# CHLRE_03g204950v5 (SAP domain-containing protein) in Chlamydomonas reinhardtii

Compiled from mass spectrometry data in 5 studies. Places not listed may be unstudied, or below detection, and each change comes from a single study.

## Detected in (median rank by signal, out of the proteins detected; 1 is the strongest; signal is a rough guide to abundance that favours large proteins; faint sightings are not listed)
- cultured cells [rank 2200 of 6200 (4 studies, 860 to 2500)]

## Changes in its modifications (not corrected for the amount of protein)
- S442 phosphorylation (CHLRE_03g204950v5): high light for 24 h vs normal light [Chlamydomonas reinhardtii cells grown photoautotrophically in TP medium (strains CC-124, CC-125 and CC-4375 IFT46::YFP)]: 1.5-fold higher (n=12)
- S579 phosphorylation (CHLRE_03g204950v5): high light for 24 h vs normal light [Chlamydomonas reinhardtii cells grown photoautotrophically in TP medium (strains CC-124, CC-125 and CC-4375 IFT46::YFP)]: 2.4-fold higher (n=12)
- T562 phosphorylation (CHLRE_03g204950v5): high light for 24 h vs normal light [Chlamydomonas reinhardtii cells grown photoautotrophically in TP medium (strains CC-124, CC-125 and CC-4375 IFT46::YFP)]: 2.1-fold higher (n=12)